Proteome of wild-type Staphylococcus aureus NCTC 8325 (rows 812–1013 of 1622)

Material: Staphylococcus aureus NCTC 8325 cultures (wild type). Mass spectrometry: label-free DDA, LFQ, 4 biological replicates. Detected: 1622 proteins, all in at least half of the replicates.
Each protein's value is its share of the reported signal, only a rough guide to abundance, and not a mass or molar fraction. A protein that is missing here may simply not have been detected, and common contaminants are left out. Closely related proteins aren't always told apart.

| Rank | Symbol | Accession | Protein name | Share (ppm) | Detected in |
| --- | --- | --- | --- | --- | --- |
| 812 | dnaJ | Q2FXZ3 | Chaperone protein DnaJ | 96 | 4/4 |
| 813 | SAOUHSC_00712 | Q2G2T8 | Aldo_ket_red domain-containing protein | 96 | 4/4 |
| 814 | SAOUHSC_03030 | Q2FUS2 | Sodium-dependent dicarboxylate transporter SdcS | 96 | 4/4 |
| 815 | tarF | Q2G1C1 | Teichoic acid glycerol-phosphate transferase | 95 | 4/4 |
| 816 | SAOUHSC_01206 | Q2FZ47 | UPF0122 protein SAOUHSC_01206 | 95 | 4/4 |
| 817 | SAOUHSC_01859 | Q2FXI7 | UPF0354 protein SAOUHSC_01859 | 95 | 4/4 |
| 818 | nanE | Q2G157 | Putative N-acetylmannosamine-6-phosphate 2-epimerase | 95 | 4/4 |
| 819 | moaC | Q2FVX9 | Cyclic pyranopterin monophosphate synthase | 95 | 4/4 |
| 820 | mutL | Q93T05 | DNA mismatch repair protein MutL | 95 | 4/4 |
| 821 | tarI' | Q2G2C4 | Ribitol-5-phosphate cytidylyltransferase 2 | 95 | 4/4 |
| 822 | pcp | Q2FUS6 | Pyrrolidone-carboxylate peptidase | 94 | 4/4 |
| 823 | radA | Q2G243 | DNA repair protein RadA | 94 | 4/4 |
| 824 | mraZ | Q2FZ97 | Transcriptional regulator MraZ | 94 | 4/4 |
| 825 | SAOUHSC_00128 | Q2G1J4 | Cap5O protein/UDP-N-acetyl-D-mannosaminuronic acid dehydrogenase | 93 | 4/4 |
| 826 | SAOUHSC_00997 | P52078 | Uncharacterized protein SAOUHSC_00997 | 93 | 4/4 |
| 827 | SAOUHSC_00362 | Q2G0Z9 | NDxxF motif lipoprotein | 93 | 4/4 |
| 828 | tarK | Q2G1C2 | Teichoic acid ribitol-phosphate polymerase TarK | 92 | 4/4 |
| 829 | panC | Q2FV22 | Pantothenate synthetase | 92 | 4/4 |
| 830 | tarA | Q2G2L3 | N-acetylglucosaminyldiphosphoundecaprenol N-acetyl-beta-D-mannosaminyltransferase | 92 | 4/4 |
| 831 | SAOUHSC_00708 | Q2G239 | Mannitol-specific phosphotransferase enzyme IIA component | 92 | 4/4 |
| 832 | SAOUHSC_02697 | Q2FVL4 | Amino acid ABC transporter, ATP-binding protein, putative | 91 | 4/4 |
| 833 | miaB | Q2FZ02 | tRNA-2-methylthio-N(6)-dimethylallyladenosine synthase | 91 | 4/4 |
| 834 | rqcP | Q2G0R5 | S4 domain-containing protein | 91 | 4/4 |
| 835 | SAOUHSC_00060 | Q2G1P4 | PhoU domain-containing protein | 91 | 4/4 |
| 836 | SAOUHSC_02791 | Q2FVC2 | Pyrophosphohydrolase, putative | 91 | 4/4 |
| 837 | SAOUHSC_02619 | Q2FVS3 | ABC transporter domain-containing protein | 91 | 4/4 |
| 838 | purL | Q2FZJ0 | Phosphoribosylformylglycinamidine synthase subunit PurL | 90 | 4/4 |
| 839 | rsmI | Q2G1S1 | Ribosomal RNA small subunit methyltransferase I | 90 | 4/4 |
| 840 | SAOUHSC_02962 | Q2FUY3 | S-formylglutathione hydrolase | 90 | 4/4 |
| 841 | SAOUHSC_00508 | Q2G242 | TRAM domain-containing protein | 89 | 4/4 |
| 842 | SAOUHSC_00802 | Q2G025 | Carboxylesterase, putative | 89 | 4/4 |
| 843 | SAOUHSC_00604 | Q2G0G5 | FMN-dependent NADPH-azoreductase | 89 | 4/4 |
| 844 | SAOUHSC_02751 | Q2FVG3 | Carboxylic ester hydrolase | 89 | 4/4 |
| 845 | SAOUHSC_02690 | Q2G1U8 | ZinT domain-containing protein | 88 | 4/4 |
| 846 | whiA | Q2G037 | Probable cell division protein WhiA | 88 | 4/4 |
| 847 | fapR | Q2FZ56 | Transcription factor FapR | 88 | 4/4 |
| 848 | trmR | Q2FXW3 | tRNA 5-hydroxyuridine methyltransferase | 87 | 4/4 |
| 849 | SAOUHSC_01267 | Q2FZ04 | 2-oxoacid:ferredoxin oxidoreductase subunit beta | 87 | 4/4 |
| 850 | SAOUHSC_01414 | Q2G2J7 | Uncharacterized protein | 87 | 4/4 |
| 851 | SAOUHSC_01700 | Q2FXY0 | CP-type G domain-containing protein | 87 | 4/4 |
| 852 | yidC | Q2FWG4 | Membrane protein insertase YidC | 87 | 4/4 |
| 853 | SAOUHSC_01039 | Q2FZG5 | Lipoprotein | 87 | 4/4 |
| 854 | SAOUHSC_00175 | Q2G1F0 | Multiple sugar-binding transport ATP-binding protein, putative | 87 | 4/4 |
| 855 | SAOUHSC_01742 | Q2FXU1 | GTP pyrophosphokinase | 87 | 4/4 |
| 856 | purK | Q2FZJ4 | N5-carboxyaminoimidazole ribonucleotide synthase | 86 | 4/4 |
| 857 | rnc | Q2FZ50 | Ribonuclease 3 | 86 | 4/4 |
| 858 | gatD | Q2FX00 | Lipid II isoglutaminyl synthase (glutamine-hydrolyzing) subunit GatD | 86 | 4/4 |
| 859 | SAOUHSC_00738 | Q2G082 | MFS domain-containing protein | 85 | 4/4 |
| 860 | SAOUHSC_01759 | Q2FXS6 | Cell shape-determining protein MreC | 85 | 4/4 |
| 861 | SAOUHSC_00855 | Q2FZX9 | Probable nitronate monooxygenase | 85 | 4/4 |
| 862 | SAOUHSC_01098 | Q2FZD4 | DNA polymerase beta | 85 | 4/4 |
| 863 | SAOUHSC_00637 | Q2G2L2 | ABC transporter domain-containing protein | 85 | 4/4 |
| 864 | SAOUHSC_01103 | Q2FZC9 | Succinate dehydrogenase cytochrome b-558 subunit, putative | 85 | 4/4 |
| 865 | purF | Q2FZI9 | Amidophosphoribosyltransferase | 85 | 4/4 |
| 866 | SAOUHSC_00540 | Q2G0M0 | dNK domain-containing protein | 84 | 4/4 |
| 867 | SAOUHSC_01348 | Q2FYS8 | 4HBT domain-containing protein | 84 | 4/4 |
| 868 | purD | Q2FZI5 | Phosphoribosylamine--glycine ligase | 84 | 4/4 |
| 869 | SAOUHSC_02280 | Q2FWK9 | tRNA threonylcarbamoyladenosine biosynthesis protein TsaE | 84 | 4/4 |
| 870 | SAOUHSC_00523 | Q2G0N7 | MTS domain-containing protein | 84 | 4/4 |
| 871 | SAOUHSC_01677 | Q2FXZ8 | NfeD domain-containing protein | 84 | 4/4 |
| 872 | SAOUHSC_02747 | Q2FVG5 | DUF1801 domain-containing protein | 83 | 4/4 |
| 873 | SAOUHSC_02875 | Q2FV62 | D-lactate dehydrogenase | 83 | 4/4 |
| 874 | SAOUHSC_02555 | Q2FVW8 | Acyl-CoA_dh_2 domain-containing protein | 83 | 4/4 |
| 875 | SAOUHSC_02649 | Q2FVQ3 | CDP-glycerol glycerophosphotransferase family protein | 83 | 4/4 |
| 876 | aroA | Q05615 | 3-phosphoshikimate 1-carboxyvinyltransferase | 83 | 4/4 |
| 877 | SAOUHSC_00860 | Q2FZX5 | 5-nucleotidase family protein | 82 | 4/4 |
| 878 | hutG | Q2FVT2 | Formimidoylglutamase | 82 | 4/4 |
| 879 | SAOUHSC_00892 | Q2FZU8 | S1 motif domain-containing protein | 82 | 4/4 |
| 880 | SAOUHSC_02942 | Q2FV02 | Anaerobic ribonucleoside-triphosphate reductase, putative | 82 | 4/4 |
| 881 | SAOUHSC_02667 | Q2FVN5 | Cation:dicarboxylase symporter family transporter | 82 | 3/4 |
| 882 | SAOUHSC_01486 | Q2FYG6 | Heptaprenyl diphosphate syntase component II, putative | 81 | 4/4 |
| 883 | Q2FXF4 | Q2FXF4 | LYZ2 domain-containing protein | 81 | 4/4 |
| 884 | SAOUHSC_01735 | Q2FXU7 | ThiF domain-containing protein | 81 | 4/4 |
| 885 | coaD | Q2FZF5 | Phosphopantetheine adenylyltransferase | 81 | 4/4 |
| 886 | srrB | Q2FY80 | Sensor protein SrrB | 81 | 4/4 |
| 887 | SAOUHSC_02460 | Q2FW57 | Aldo_ket_red domain-containing protein | 80 | 4/4 |
| 888 | SAOUHSC_01791 | Q2FXP5 | Primosomal protein DnaI | 79 | 4/4 |
| 889 | SAOUHSC_01614 | Q2FY51 | Dihydrolipoyl dehydrogenase | 79 | 4/4 |
| 890 | SAOUHSC_00794 | Q2G033 | Glycolytic operon regulator | 79 | 4/4 |
| 891 | SAOUHSC_02335 | Q2FWF6 | YwpF protein | 78 | 4/4 |
| 892 | SAOUHSC_01259 | Q2FZ12 | HTH cro/C1-type domain-containing protein | 78 | 4/4 |
| 893 | SAOUHSC_02364 | Q2FWD5 | HTH hxlR-type domain-containing protein | 78 | 4/4 |
| 894 | SAOUHSC_01627 | Q2FY39 | Lipoprotein | 78 | 4/4 |
| 895 | msrR | Q7BHL7 | Regulatory protein MsrR | 78 | 4/4 |
| 896 | cpfC | Q2FXA4 | Coproporphyrin III ferrochelatase | 78 | 4/4 |
| 897 | SAOUHSC_02267 | Q2FWM2 | Fructokinase, putative | 78 | 4/4 |
| 898 | coaW | Q2FWC7 | Type II pantothenate kinase | 78 | 4/4 |
| 899 | SAOUHSC_02406 | Q2FW93 | YbbR-like domain-containing protein | 77 | 4/4 |
| 900 | rnz | Q2FY67 | Ribonuclease Z | 77 | 4/4 |
| 901 | SAOUHSC_02091 | Q2FX15 | HotDog ACOT-type domain-containing protein | 77 | 4/4 |
| 902 | divIB | Q2FZ91 | Cell division protein DivIB | 77 | 4/4 |
| 903 | SAOUHSC_01061 | Q2G1Y7 | Uncharacterized protein | 77 | 4/4 |
| 904 | SAOUHSC_02387 | Q2FWB1 | NAD(P)-bd_dom domain-containing protein | 77 | 4/4 |
| 905 | dltC | Q2FZW4 | D-alanyl carrier protein | 77 | 4/4 |
| 906 | SAOUHSC_01602 | Q2FY63 | Transcriptional regulator, putative | 76 | 4/4 |
| 907 | SAOUHSC_00356 | Q2G105 | PepSY domain-containing protein | 76 | 4/4 |
| 908 | essB | Q2G185 | Type VII secretion system protein EssB | 76 | 4/4 |
| 909 | rpiA | Q2FVT0 | Ribose-5-phosphate isomerase A | 75 | 4/4 |
| 910 | SAOUHSC_00044 | Q2G1Q8 | HTH lysR-type domain-containing protein | 75 | 4/4 |
| 911 | SAOUHSC_01174 | Q2G1U2 | 3-dmu-9_3-mt domain-containing protein | 75 | 4/4 |
| 912 | polC | Q2G1Z8 | DNA polymerase III PolC-type | 75 | 4/4 |
| 913 | acyP | Q2FYM9 | Acylphosphatase | 75 | 4/4 |
| 914 | SAOUHSC_02540 | Q2FVY2 | Molybdopterin converting factor moa, putative | 75 | 4/4 |
| 915 | SAOUHSC_01720 | Q2FXW1 | Putative pre-16S rRNA nuclease | 75 | 4/4 |
| 916 | SAOUHSC_02651 | Q2FVQ1 | N-acetyltransferase domain-containing protein | 74 | 4/4 |
| 917 | SAOUHSC_00310 | Q2G145 | Ascorbate-specific PTS system EIIC component | 74 | 4/4 |
| 918 | purQ | Q2FZJ1 | Phosphoribosylformylglycinamidine synthase subunit PurQ | 74 | 4/4 |
| 919 | SAOUHSC_01264 | Q2FZ07 | Uncharacterized protein | 74 | 4/4 |
| 920 | SAOUHSC_00760 | Q2G061 | Uncharacterized membrane protein SAOUHSC_00760 | 73 | 4/4 |
| 921 | tsaD | Q2FWL2 | tRNA N6-adenosine threonylcarbamoyltransferase | 73 | 4/4 |
| 922 | SAOUHSC_02352 | Q2G2F5 | UDP-N-acetylglucosamine 2-epimerase | 73 | 4/4 |
| 923 | SAOUHSC_00731 | Q2G089 | ABC transporter domain protein | 73 | 4/4 |
| 924 | SAOUHSC_02683 | Q2FVL9 | Assimilatory nitrite reductase | 73 | 4/4 |
| 925 | SAOUHSC_00572 | Q2G0J2 | ThrE domain-containing protein | 72 | 4/4 |
| 926 | tarD | Q2G2X2 | Glycerol-3-phosphate cytidylyltransferase | 72 | 4/4 |
| 927 | SAOUHSC_01670 | Q2FY04 | Cytidine deaminase | 72 | 4/4 |
| 928 | SAOUHSC_00720 | Q2G1X5 | 6-carboxy-5,6,7,8-tetrahydropterin synthase | 72 | 4/4 |
| 929 | SAOUHSC_02185 | Q2FWU0 | Phi PVL orf 13-like protein | 72 | 4/4 |
| 930 | SAOUHSC_02937 | Q2FV06 | Choline transporter, putative | 72 | 4/4 |
| 931 | SAOUHSC_01998 | Q2G281 | Hydroxyacid dehydrogenase | 72 | 4/4 |
| 932 | SAOUHSC_01316 | Q2FYV8 | Thermonuclease | 72 | 4/4 |
| 933 | SAOUHSC_02604 | Q2FVT8 | SDR family oxidoreductase | 71 | 4/4 |
| 934 | SAOUHSC_02367 | Q2FWD2 | DUF2529 domain-containing protein | 71 | 4/4 |
| 935 | rnhB | Q2FZ38 | Ribonuclease HII | 71 | 4/4 |
| 936 | mrnC | Q2G2M4 | Mini-ribonuclease 3 | 71 | 4/4 |
| 937 | SAOUHSC_00125 | Q2G1J7 | Cap5L protein/glycosyltransferase, putative | 71 | 4/4 |
| 938 | SAOUHSC_02600 | Q2FVU2 | Activator of Hsp90 ATPase homologue 1/2-like C-terminal domain-containing protein | 71 | 4/4 |
| 939 | SAOUHSC_00729 | Q2G091 | ABC transporter, ATP-binding protein | 70 | 4/4 |
| 940 | SAOUHSC_02580 | Q2FVW2 | N-acetylmuramoyl-L-alanine amidase, putative | 70 | 4/4 |
| 941 | lysA | Q2FYN4 | Diaminopimelate decarboxylase | 70 | 4/4 |
| 942 | SAOUHSC_00774 | Q2G277 | HD domain-containing protein | 70 | 4/4 |
| 943 | SAOUHSC_00359 | Q2G101 | Phosphoglycerate mutase family protein | 70 | 4/4 |
| 944 | fabZ | Q2FWF5 | 3-hydroxyacyl-[acyl-carrier-protein] dehydratase FabZ | 70 | 4/4 |
| 945 | SAOUHSC_02737 | Q2FVH5 | Epimerase/dehydratase, putative | 70 | 4/4 |
| 946 | SAOUHSC_02013 | P0A0K3 | Uncharacterized protein SAOUHSC_02013 | 70 | 4/4 |
| 947 | azoR | Q2G1F2 | FMN-dependent NADH:quinone oxidoreductase | 70 | 4/4 |
| 948 | SAOUHSC_01321 | Q2FYV3 | Threonine synthase | 69 | 4/4 |
| 949 | birA | Q2G258 | Bifunctional ligase/repressor BirA | 69 | 4/4 |
| 950 | priA | Q2G266 | Primosomal protein N | 69 | 4/4 |
| 951 | truB | Q2G2Q3 | tRNA pseudouridine synthase B | 69 | 4/4 |
| 952 | SAOUHSC_00652 | Q2G1Z3 | Iron compound ABC transporter, ATP-binding protein | 69 | 4/4 |
| 953 | potA | Q2G2A7 | Spermidine/putrescine import ATP-binding protein PotA | 68 | 4/4 |
| 954 | ctsR | Q2G0P8 | Transcriptional regulator CtsR | 68 | 4/4 |
| 955 | SAOUHSC_00551 | Q2G0K9 | DUF1806 family protein | 68 | 4/4 |
| 956 | SAOUHSC_00538 | Q2G0M2 | Haloacid dehalogenase-like hydrolase, putative | 68 | 4/4 |
| 957 | fur | Q2FY19 | Ferric uptake regulation protein | 68 | 4/4 |
| 958 | SAOUHSC_01499 | Q2FYF3 | Uncharacterized protein | 68 | 4/4 |
| 959 | SAOUHSC_02790 | Q2FVC3 | DUF3427 domain-containing protein | 67 | 4/4 |
| 960 | SAOUHSC_00414 | Q2G0W0 | MpsC domain-containing protein | 67 | 4/4 |
| 961 | SAOUHSC_00615 | Q2G0F4 | Haloacid dehalogenase-like hydrolase, putative | 67 | 4/4 |
| 962 | SAOUHSC_01896 | Q2FXF3 | Staphylococcal protein | 67 | 4/4 |
| 963 | SAOUHSC_02975 | Q2FUX0 | Mannitol-specific phosphotransferase enzyme IIA component | 67 | 4/4 |
| 964 | SAOUHSC_02945 | Q2FUZ9 | Precorrin-2 dehydrogenase | 66 | 4/4 |
| 965 | ruvB | Q2FXT4 | Holliday junction branch migration complex subunit RuvB | 66 | 4/4 |
| 966 | dacA | Q2FW92 | Diadenylate cyclase | 66 | 4/4 |
| 967 | SAOUHSC_01593 | Q2FY72 | NUDIX domain protein | 66 | 4/4 |
| 968 | purC | Q2FZJ3 | Phosphoribosylaminoimidazole-succinocarboxamide synthase | 66 | 4/4 |
| 969 | SAOUHSC_00167 | Q2G1F8 | Peptide ABC transporter, ATP-binding protein, putative | 66 | 4/4 |
| 970 | SAOUHSC_01425 | Q2FYL4 | N-acetyltransferase domain-containing protein | 66 | 4/4 |
| 971 | SAOUHSC_00382 | Q2G0Y0 | NAD(P)-bd_dom domain-containing protein | 66 | 4/4 |
| 972 | SAOUHSC_00236 | Q2G1A9 | 6-phospho-beta-glucosidase, putative | 65 | 4/4 |
| 973 | SAOUHSC_00135 | Q2G1I7 | DUF4242 domain-containing protein | 65 | 4/4 |
| 974 | hlgC | Q2FVK2 | Gamma-hemolysin component C | 65 | 4/4 |
| 975 | rpe | Q2FZ62 | Ribulose-phosphate 3-epimerase | 65 | 4/4 |
| 976 | SAOUHSC_02519 | Q2FW01 | N-acetyltransferase domain-containing protein | 65 | 4/4 |
| 977 | SAOUHSC_00180 | Q2G1E5 | Gfo/Idh/MocA family oxidoreductase | 65 | 4/4 |
| 978 | lrgB | P60643 | Antiholin-like protein LrgB | 65 | 4/4 |
| 979 | nnrD | Q2G2P8 | ADP-dependent (S)-NAD(P)H-hydrate dehydratase | 65 | 4/4 |
| 980 | queH | Q2FV28 | Epoxyqueuosine reductase QueH | 65 | 4/4 |
| 981 | SAOUHSC_00941 | Q2G200 | UPF0738 protein SAOUHSC_00941 | 65 | 4/4 |
| 982 | SAOUHSC_02553 | Q2FVX0 | IU_nuc_hydro domain-containing protein | 64 | 4/4 |
| 983 | SAOUHSC_00726 | Q2G095 | AHS1 domain-containing protein | 64 | 4/4 |
| 984 | SAOUHSC_02028 | Q2FX69 | PhiETA ORF57-like protein | 64 | 4/4 |
| 985 | SAOUHSC_00646 | Q2G2X6 | Penicillin-binding protein 4, putative | 64 | 4/4 |
| 986 | SAOUHSC_02627 | Q2G2W3 | Abhydrolase_3 domain-containing protein | 64 | 4/4 |
| 987 | SAOUHSC_02779 | Q2FVD4 | DUF1413 domain-containing protein | 63 | 4/4 |
| 988 | SAOUHSC_00276 | Q2G2Q7 | TIGR01741 family protein | 63 | 4/4 |
| 989 | SAOUHSC_01255 | Q2FZ16 | Peptidase_M16_C domain-containing protein | 63 | 4/4 |
| 990 | fmtA | Q2FZK3 | Teichoic acid D-alanine hydrolase | 63 | 4/4 |
| 991 | crtN | Q2FV60 | 4,4'-diapophytoene desaturase (4,4'-diaponeurosporene-forming) | 63 | 4/4 |
| 992 | murI | Q2FZC6 | Glutamate racemase | 63 | 4/4 |
| 993 | SAOUHSC_03022 | Q2FUS9 | UPF0312 protein SAOUHSC_03022 | 63 | 4/4 |
| 994 | lrgA | P72358 | Antiholin-like protein LrgA | 63 | 4/4 |
| 995 | SAOUHSC_01899 | Q2FXF0 | Staphylococcal protein | 63 | 4/4 |
| 996 | SAOUHSC_00314 | Q2G141 | HTH marR-type domain-containing protein | 63 | 4/4 |
| 997 | SAOUHSC_02921 | Q2FV19 | Alpha-acetolactate decarboxylase | 63 | 4/4 |
| 998 | SAOUHSC_00330 | Q2G126 | DUF1398 domain-containing protein | 63 | 4/4 |
| 999 | SAOUHSC_00707 | Q2G238 | Tagatose-6-phosphate kinase | 62 | 4/4 |
| 1000 | rsgA | Q2FZ63 | Small ribosomal subunit biogenesis GTPase RsgA | 62 | 4/4 |
| 1001 | scpB | Q2FY77 | Segregation and condensation protein B | 62 | 4/4 |
| 1002 | arsC | Q2FXF5 | Arsenate reductase | 61 | 4/4 |
| 1003 | SAOUHSC_02590 | Q2FVV1 | AA_permease domain-containing protein | 61 | 4/4 |
| 1004 | SAOUHSC_01182 | Q2G265 | Peptide deformylase | 61 | 4/4 |
| 1005 | SAOUHSC_02269 | Q2FWM0 | Sucrose operon repressor, putative | 61 | 4/4 |
| 1006 | SAOUHSC_01836 | Q2FXJ8 | PTS glucose transporter subunit IIBC | 61 | 4/4 |
| 1007 | SAOUHSC_00806 | Q2G021 | Uncharacterized protein | 61 | 4/4 |
| 1008 | SAOUHSC_02355 | Q2FWE4 | UPF0340 protein SAOUHSC_02355 | 61 | 4/4 |
| 1009 | SAOUHSC_01846 | Q2G294 | Putative long chain fatty acid-CoA ligase VraA | 60 | 4/4 |
| 1010 | SAOUHSC_00510 | Q2G2M7 | Serine acetyltransferase | 60 | 4/4 |
| 1011 | SAOUHSC_00164 | Q2G1G0 | Sce7725 family protein | 60 | 4/4 |
| 1012 | dtd | Q2FXU2 | D-aminoacyl-tRNA deacylase | 60 | 4/4 |
| 1013 | SAOUHSC_00617 | Q2G0F2 | Uncharacterized protein | 60 | 4/4 |